# Kryptolebias marmoratus aconitate hydratase, mitochondrial (XP_017272249.1)

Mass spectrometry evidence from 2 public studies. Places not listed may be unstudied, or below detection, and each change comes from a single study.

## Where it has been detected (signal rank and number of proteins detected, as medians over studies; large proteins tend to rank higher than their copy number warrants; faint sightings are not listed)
- forebrain	rank 60 of 1200 (1 study)
- brain	rank 54 of 810 (1 study)
- liver	rank 210 of 800 (1 study)